Bos taurus Probable phospholipid-transporting ATPase IA (ATP8A1) [Q29449]

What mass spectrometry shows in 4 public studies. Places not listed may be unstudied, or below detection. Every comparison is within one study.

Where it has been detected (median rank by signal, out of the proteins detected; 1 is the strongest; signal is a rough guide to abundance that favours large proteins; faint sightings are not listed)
arcuate nucleus | rank 370 of 4300 (1 study)
embryo | rank 820 of 1700 (1 study)
8-12 cell embryo | rank 820 of 1600 (1 study)
4-6 cell embryo | rank 1100 of 1600 (1 study)
anterior pituitary | rank 1700 of 3800 (1 study)